**Small molecules identified in human plasma from the NIST RM 8231 frozen plasma suite (positive-mode LC-MS/MS)**

RM 8231 is a suite of frozen human plasma reference materials, each pooled from several donors, made to support quality control in metabolomics and lipidomics. Metabolites were extracted by precipitating proteins with cold ethanol, separated by reversed-phase liquid chromatography and fragmented in positive ionization mode. Compounds were named by matching their fragment spectra to spectral libraries.

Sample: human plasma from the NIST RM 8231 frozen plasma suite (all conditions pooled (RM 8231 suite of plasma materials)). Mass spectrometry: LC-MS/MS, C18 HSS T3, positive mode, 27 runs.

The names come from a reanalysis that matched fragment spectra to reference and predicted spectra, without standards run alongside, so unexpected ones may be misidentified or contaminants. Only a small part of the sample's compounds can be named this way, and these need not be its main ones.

Name	Runs seen in
Arginine	27/27
Citrulline	27/27
Cortisol	27/27
Cotinine	27/27
Glutamic acid	27/27
Glycerophosphocholine	27/27
Indolelactic acid	27/27
Kynurenine	27/27
Methionine	27/27
N-Acetylcarnosine	27/27
Phenylacetylglutamine	27/27
3-Hydroxycotinine	26/27
Ergothioneine	26/27
Hypaphorine	26/27
Pantothenic acid	26/27
Phenylalanyl-tryptophan	26/27
Tryptophan	26/27
Benzoylecgonine	23/27
Pseudouridine	22/27
Glu-Tyr	21/27
Piperine	21/27
S-Adenosylhomocysteine	19/27
Uric acid	19/27
7-Methylguanine	17/27
Phosphocholine	17/27
Aripiprazole	16/27
pyroGlu-Pro	14/27
Phenylacetylcarnitine	13/27
Glutamine	12/27
Glycoursodeoxycholic acid	12/27
2-Hydroxyibuprofen	11/27
N1-Methyl-2-pyridone-5-carboxamide	11/27
Quinidine	11/27
Glycocholic acid	10/27
Proline	10/27
1-Methyluric acid	9/27
Cytosine	9/27
Gabapentin	9/27
Losartan carboxylic acid	9/27
Mirtazapine	9/27
Omeprazole 4-desmethylthioether	9/27
Pantoprazole	9/27
Pantoprazole sulfide	9/27
Pregabalin	9/27
Quetiapine sulfoxide	9/27
Ser-Tyr	9/27
Tinidazole	9/27
Asparaginyl-phenylalanine	8/27
Glycyl-phenylalanine	8/27
N-Acetylhistidine	8/27
Quetiapine	8/27
Phenylalanine	7/27
SDMA	7/27
Trazodone	6/27
Ufiprazole	6/27
4'-O-Demethyl pantoprazole sulfide	5/27
N6-Threonylcarbamoyladenosine	4/27
Omeprazole sulfone	4/27
Ecgonine	3/27
Theobromine	3/27
Thyroxine	3/27
Tyrosine	3/27
Venlafaxine	3/27
5'-Methylthioadenosine	2/27
Methionine sulfoxide	2/27

The most consistently identified compounds are amino acids and their derivatives, such as arginine, citrulline, kynurenine and tryptophan, along with cortisol, ergothioneine and phenylacetylglutamine. Many drugs and drug metabolites also appear, including cotinine, benzoylecgonine, quetiapine, pantoprazole, gabapentin and trazodone. These reflect what the donors had taken, not endogenous metabolism. The runs are repeated analyses of a few pooled plasma materials, not samples from separate donors.